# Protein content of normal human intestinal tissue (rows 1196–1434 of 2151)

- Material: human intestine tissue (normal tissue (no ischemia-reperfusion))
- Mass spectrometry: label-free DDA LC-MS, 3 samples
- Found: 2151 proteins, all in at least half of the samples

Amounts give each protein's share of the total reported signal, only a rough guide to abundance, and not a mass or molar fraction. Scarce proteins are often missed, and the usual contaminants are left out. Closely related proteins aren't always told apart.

| Gene | Protein name | Amount (ppm) |
| --- | --- | --- |
| EIF5B | Eukaryotic translation initiation factor 5B | 92 |
| RAP1B/RAP1BL | Ras-related protein Rap-1b | 92 |
| DDX39B | Spliceosome RNA helicase DDX39B | 92 |
| RPS24 | Small ribosomal subunit protein eS24 | 92 |
| DDOST | Dolichyl-diphosphooligosaccharide--protein glycosyltransferase 48 kDa subunit | 92 |
| VAMP2 | Vesicle-associated membrane protein 2 | 91 |
| HDGFL3 | Hepatoma-derived growth factor-related protein 3 | 91 |
| LETM1 | Mitochondrial proton/calcium exchanger protein | 91 |
| NDUFV2 | NADH dehydrogenase [ubiquinone] flavoprotein 2, mitochondrial | 91 |
| TGM2 | Protein-glutamine gamma-glutamyltransferase 2 | 91 |
| HIBADH | 3-hydroxyisobutyrate dehydrogenase, mitochondrial | 91 |
| CFHR1 | Complement factor H-related protein 1 | 91 |
| NFU1 | NFU1 iron-sulfur cluster scaffold homolog, mitochondrial | 91 |
| SARS1 | Serine--tRNA ligase, cytoplasmic | 91 |
| FAHD1 | Oxaloacetate tautomerase FAHD1, mitochondrial | 91 |
| HMGN4 | High mobility group nucleosome-binding domain-containing protein 4 | 90 |
| SNW1 | SNW domain-containing protein 1 | 90 |
| RPS5 | Small ribosomal subunit protein uS7 | 90 |
| HKDC1 | Hexokinase HKDC1 | 90 |
| RACK1 | Small ribosomal subunit protein RACK1 | 90 |
| RPS9 | Small ribosomal subunit protein uS4 | 90 |
| PABPN1 | Polyadenylate-binding protein 2 | 89 |
| DENR | Density-regulated protein | 89 |
| ARFGAP3 | ADP-ribosylation factor GTPase-activating protein 3 | 89 |
| TTC1 | Tetratricopeptide repeat protein 1 | 89 |
| FAM234A | Protein FAM234A | 89 |
| CAPG | Macrophage-capping protein | 89 |
| MYDGF | Myeloid-derived growth factor | 89 |
| SNRPA | U1 small nuclear ribonucleoprotein A | 89 |
| CDA | Cytidine deaminase | 89 |
| SEC24B | Protein transport protein Sec24B | 89 |
| NUDT9 | ADP-ribose pyrophosphatase, mitochondrial | 89 |
| CDC37 | Hsp90 co-chaperone Cdc37 | 88 |
| LSR | Lipolysis-stimulated lipoprotein receptor | 88 |
| NUMB | Protein numb homolog | 88 |
| RBM8A | RNA-binding protein 8A | 88 |
| CCDC50 | Coiled-coil domain-containing protein 50 | 88 |
| TRIR | Telomerase RNA component interacting RNase | 88 |
| PAFAH1B1 | Platelet-activating factor acetylhydrolase IB subunit beta | 88 |
| SPTA1 | Spectrin alpha chain, erythrocytic 1 | 87 |
| SPN | Leukosialin | 87 |
| COL18A1 | Collagen alpha-1(XVIII) chain | 87 |
| MECP2 | Methyl-CpG-binding protein 2 | 87 |
| YTHDF3 | YTH domain-containing family protein 3 | 87 |
| LCN2 | Neutrophil gelatinase-associated lipocalin | 87 |
| RPS27 | Small ribosomal subunit protein eS27 | 87 |
| SPTB | Spectrin beta chain, erythrocytic | 87 |
| SLC25A1 | Tricarboxylate transport protein, mitochondrial | 87 |
| ACAT2 | Acetyl-CoA acetyltransferase, cytosolic | 86 |
| RPL26/RPL26L1 | Large ribosomal subunit protein uL24 | 86 |
| GON7 | EKC/KEOPS complex subunit GON7 | 86 |
| GAA | Lysosomal alpha-glucosidase | 86 |
| CCT7 | T-complex protein 1 subunit eta | 86 |
| NANS | N-acetylneuraminate-9-phosphate synthase | 86 |
| ADD3 | Gamma-adducin | 86 |
| ERAP1 | Endoplasmic reticulum aminopeptidase 1 | 86 |
| TYMP | Thymidine phosphorylase | 86 |
| CTSL | Procathepsin L | 86 |
| UQCRQ | Cytochrome b-c1 complex subunit 8 | 85 |
| PCK1 | Phosphoenolpyruvate carboxykinase, cytosolic [GTP] | 85 |
| CRYAB | Alpha-crystallin B chain | 85 |
| ELANE | Neutrophil elastase | 85 |
| AADAC | Arylacetamide deacetylase | 85 |
| ACADM | Medium-chain specific acyl-CoA dehydrogenase, mitochondrial | 84 |
| LIN7C | Protein lin-7 homolog C | 84 |
| RBM14 | RNA-binding protein 14 | 84 |
| KPNB1 | Importin subunit beta-1 | 84 |
| UGGT1 | UDP-glucose:glycoprotein glucosyltransferase 1 | 84 |
| AKR7A2 | Aflatoxin B1 aldehyde reductase member 2 | 84 |
| BID | BH3-interacting domain death agonist | 84 |
| CETN2 | Centrin-2 | 84 |
| LYPLA1 | Acyl-protein thioesterase 1 | 84 |
| UBL4A | Ubiquitin-like protein 4A | 84 |
| EBP | 3-beta-hydroxysteroid-Delta(8),Delta(7)-isomerase | 84 |
| DBN1 | Drebrin | 84 |
| BAG3 | BAG family molecular chaperone regulator 3 | 84 |
| ACAA1 | 3-ketoacyl-CoA thiolase, peroxisomal | 84 |
| PPM1G | Protein phosphatase 1G | 84 |
| GGT1/GGT2P/GGT3P | Glutathione hydrolase 1 proenzyme | 84 |
| NES | Nestin | 83 |
| RPL30 | Large ribosomal subunit protein eL30 | 83 |
| ATXN2L | Ataxin-2-like protein | 83 |
| RPS15A | Small ribosomal subunit protein uS8 | 83 |
| SP100 | Nuclear autoantigen Sp-100 | 83 |
| USP5 | Ubiquitin carboxyl-terminal hydrolase 5 | 83 |
| SEC23A | Protein transport protein Sec23A | 83 |
| BOLA2 | BolA-like protein 2 | 83 |
| MRPL54 | Large ribosomal subunit protein mL54 | 83 |
| TCP1 | T-complex protein 1 subunit alpha | 83 |
| VTI1B | Vesicle transport through interaction with t-SNAREs homolog 1B | 83 |
| PURA | Transcriptional activator protein Pur-alpha | 82 |
| SPINT1 | Kunitz-type protease inhibitor 1 | 82 |
| TXNDC12 | Thioredoxin domain-containing protein 12 | 82 |
| PGLS | 6-phosphogluconolactonase | 82 |
| LUC7L2 | Putative RNA-binding protein Luc7-like 2 | 82 |
| MACROH2A1 | Core histone macro-H2A.1 | 82 |
| SYNJ2BP | Synaptojanin-2-binding protein | 82 |
| CYB5R3 | NADH-cytochrome b5 reductase 3 | 82 |
| CRACD | Capping protein-inhibiting regulator of actin dynamics | 82 |
| DNAJB11 | DnaJ homolog subfamily B member 11 | 81 |
| THUMPD1 | THUMP domain-containing protein 1 | 81 |
| SEPTIN9 | Septin-9 | 81 |
| PPP1R11 | E3 ubiquitin-protein ligase PPP1R11 | 81 |
| TES | Testin | 81 |
| LRP1 | Prolow-density lipoprotein receptor-related protein 1 | 81 |
| HNRNPH3 | Heterogeneous nuclear ribonucleoprotein H3 | 81 |
| API5 | Apoptosis inhibitor 5 | 81 |
| AP2B1 | AP-2 complex subunit beta | 81 |
| KCTD12 | BTB/POZ domain-containing protein KCTD12 | 81 |
| HPR | Haptoglobin-related protein | 81 |
| ACOX1 | Peroxisomal acyl-coenzyme A oxidase 1 | 81 |
| APOBR | Apolipoprotein B receptor | 80 |
| MAN2A1 | Alpha-mannosidase 2 | 80 |
| BTF3L4 | Transcription factor BTF3 homolog 4 | 80 |
| SLC12A2 | Solute carrier family 12 member 2 | 80 |
| NAXE | NAD(P)H-hydrate epimerase | 80 |
| HNRNPA0 | Heterogeneous nuclear ribonucleoprotein A0 | 80 |
| HNRNPUL2 | Heterogeneous nuclear ribonucleoprotein U-like protein 2 | 80 |
| ENTPD5 | Nucleoside diphosphate phosphatase ENTPD5 | 80 |
| POF1B | Protein POF1B | 79 |
| SEPTIN2 | Septin-2 | 79 |
| FAM3B | Protein FAM3B | 79 |
| HPRT1 | Hypoxanthine-guanine phosphoribosyltransferase | 79 |
| CREB1 | Cyclic AMP-responsive element-binding protein 1 | 79 |
| ATG3 | Ubiquitin-like-conjugating enzyme ATG3 | 79 |
| ARPP19 | cAMP-regulated phosphoprotein 19 | 79 |
| VCAN | Versican core protein | 79 |
| LY75 | Lymphocyte antigen 75 | 78 |
| GBA3 | Cytosolic beta-glucosidase | 78 |
| SERPINH1 | Serpin H1 | 78 |
| SYAP1 | Synapse-associated protein 1 | 78 |
| ARL6IP1 | ADP-ribosylation factor-like protein 6-interacting protein 1 | 78 |
| SMNDC1 | Survival of motor neuron-related-splicing factor 30 | 78 |
| EIF3B | Eukaryotic translation initiation factor 3 subunit B | 78 |
| ARL6IP5 | PRA1 family protein 3 | 78 |
| SEC24D | Protein transport protein Sec24D | 78 |
| SYNPO | Synaptopodin | 78 |
| DYNC1LI2 | Cytoplasmic dynein 1 light intermediate chain 2 | 78 |
| HLA-DPA1 | HLA class II histocompatibility antigen, DP alpha 1 chain | 77 |
| CASP3 | Caspase-3 | 77 |
| NDUFB11 | NADH dehydrogenase [ubiquinone] 1 beta subcomplex subunit 11, mitochondrial | 77 |
| EPB41 | Protein 4.1 | 77 |
| ATP6V1B2 | V-type proton ATPase subunit B, brain isoform | 77 |
| YBX3 | Y-box-binding protein 3 | 77 |
| CPNE3 | Copine-3 | 77 |
| HLA-DPB1 | HLA class II histocompatibility antigen, DP beta 1 chain | 77 |
| HNRNPL | Heterogeneous nuclear ribonucleoprotein L | 77 |
| RBKS | Ribokinase | 77 |
| ABI3BP | Target of Nesh-SH3 | 77 |
| TUBB6 | Tubulin beta-6 chain | 77 |
| EEF1G | Elongation factor 1-gamma | 77 |
| FLYWCH2 | FLYWCH family member 2 | 76 |
| EPN1 | Epsin-1 | 76 |
| TRIAP1 | TP53-regulated inhibitor of apoptosis 1 | 76 |
| NUDT5 | ADP-sugar pyrophosphatase | 76 |
| STIM1 | Stromal interaction molecule 1 | 76 |
| ENTPD1 | Ectonucleoside triphosphate diphosphohydrolase 1 | 76 |
| GGT5 | Glutathione hydrolase 5 proenzyme | 76 |
| SF3A3 | Splicing factor 3A subunit 3 | 76 |
| DFFA | DNA fragmentation factor subunit alpha | 76 |
| SLC25A24 | Mitochondrial adenyl nucleotide antiporter SLC25A24 | 76 |
| COQ9 | Ubiquinone biosynthesis protein COQ9, mitochondrial | 75 |
| BRK1 | Protein BRICK1 | 75 |
| CHCHD5 | Coiled-coil-helix-coiled-coil-helix domain-containing protein 5 | 75 |
| QPRT | Nicotinate-nucleotide pyrophosphorylase [carboxylating] | 75 |
| HTATIP2 | Protein HTATIP2 | 75 |
| AKR1B1 | Aldo-keto reductase family 1 member B1 | 75 |
| CD163 | Scavenger receptor cysteine-rich type 1 protein M130 | 74 |
| WIPF2 | WAS/WASL-interacting protein family member 2 | 74 |
| TOR1AIP2 | Torsin-1A-interacting protein 2 | 74 |
| ITGB4 | Integrin beta-4 | 74 |
| NPEPPS | Puromycin-sensitive aminopeptidase | 74 |
| PCYOX1 | Prenylcysteine oxidase 1 | 74 |
| LAMB1 | Laminin subunit beta-1 | 74 |
| ANK3 | Ankyrin-3 | 74 |
| PFDN4 | Prefoldin subunit 4 | 74 |
| APMAP | Adipocyte plasma membrane-associated protein | 73 |
| H1-10 | Histone H1.10 | 73 |
| ITGA3 | Integrin alpha-3 | 73 |
| PPBP | Platelet basic protein | 73 |
| EIF3A | Eukaryotic translation initiation factor 3 subunit A | 73 |
| UCHL3 | Ubiquitin carboxyl-terminal hydrolase isozyme L3 | 73 |
| SNRPA1 | U2 small nuclear ribonucleoprotein A' | 73 |
| FERMT2 | Fermitin family homolog 2 | 73 |
| PDCD10 | Programmed cell death protein 10 | 73 |
| TACC2 | Transforming acidic coiled-coil-containing protein 2 | 72 |
| AIMP1 | Aminoacyl tRNA synthase complex-interacting multifunctional protein 1 | 72 |
| ITGA1 | Integrin alpha-1 | 72 |
| ALCAM | CD166 antigen | 72 |
| MLEC | Malectin | 72 |
| CLIC4 | Chloride intracellular channel protein 4 | 71 |
| ATP6V1A | V-type proton ATPase catalytic subunit A | 71 |
| CLC | Galectin-10 | 71 |
| SLC39A14 | Metal cation symporter ZIP14 | 71 |
| AGO3/AGO4 | Protein argonaute-3 | 71 |
| AIFM1 | Apoptosis-inducing factor 1, mitochondrial | 71 |
| ENY2 | Transcription and mRNA export factor ENY2 | 71 |
| KHDRBS1 | KH domain-containing, RNA-binding, signal transduction-associated protein 1 | 71 |
| MTCH2 | Mitochondrial carrier homolog 2 | 71 |
| GFPT1 | Glutamine--fructose-6-phosphate aminotransferase [isomerizing] 1 | 71 |
| FGL2 | Fibroleukin | 70 |
| NIPSNAP3A | Protein NipSnap homolog 3A | 70 |
| NDUFA5 | NADH dehydrogenase [ubiquinone] 1 alpha subcomplex subunit 5 | 70 |
| SEC16A | Protein transport protein Sec16A | 70 |
| COPB2 | Coatomer subunit beta' | 70 |
| TMT1A | Thiol S-methyltransferase TMT1A | 70 |
| MRRF | Ribosome-recycling factor, mitochondrial | 70 |
| ANKS4B | Ankyrin repeat and SAM domain-containing protein 4B | 70 |
| FUT3/FUT5 | 3-galactosyl-N-acetylglucosaminide 4-alpha-L-fucosyltransferase FUT3 | 70 |
| LMNB2 | Lamin-B2 | 70 |
| LTBP4 | Latent-transforming growth factor beta-binding protein 4 | 70 |
| COPB1 | Coatomer subunit beta | 70 |
| ATP2B1 | Plasma membrane calcium-transporting ATPase 1 | 70 |
| SAMHD1 | Deoxynucleoside triphosphate triphosphohydrolase SAMHD1 | 70 |
| UBE2I | SUMO-conjugating enzyme UBC9 | 70 |
| PDHA1 | Pyruvate dehydrogenase E1 component subunit alpha, somatic form, mitochondrial | 70 |
| DYNC1H1 | Cytoplasmic dynein 1 heavy chain 1 | 70 |
| VWF | von Willebrand factor | 69 |
| PPP1CA | Serine/threonine-protein phosphatase PP1-alpha catalytic subunit | 69 |
| SNX1 | Sorting nexin-1 | 69 |
| RPL10 | Large ribosomal subunit protein uL16 | 69 |
| NDUFB7 | NADH dehydrogenase [ubiquinone] 1 beta subcomplex subunit 7 | 69 |
| ILF2 | Interleukin enhancer-binding factor 2 | 69 |
| PSMD2 | 26S proteasome non-ATPase regulatory subunit 2 | 69 |
| GNPDA1 | Glucosamine-6-phosphate deaminase 1 | 69 |
| ATP5F1C | ATP synthase F(1) complex subunit gamma, mitochondrial | 69 |
| DNAJC5 | DnaJ homolog subfamily C member 5 | 69 |
| MTHFD1 | C-1-tetrahydrofolate synthase, cytoplasmic | 68 |
| ECH1 | Delta(3,5)-Delta(2,4)-dienoyl-CoA isomerase, mitochondrial | 68 |
| SQOR | Sulfide:quinone oxidoreductase, mitochondrial | 68 |
| SMPX | Small muscular protein | 68 |
| WIPF1 | WAS/WASL-interacting protein family member 1 | 67 |
| PEX19 | Peroxisomal biogenesis factor 19 | 67 |
| NHERF2 | Na(+)/H(+) exchange regulatory cofactor NHE-RF2 | 67 |
| LAMB2 | Laminin subunit beta-2 | 67 |
| PSMC3 | 26S proteasome regulatory subunit 6A | 67 |
| CIAPIN1 | Anamorsin | 67 |
| TFRC | Transferrin receptor protein 1 | 67 |
| PDCD4 | Programmed cell death protein 4 | 67 |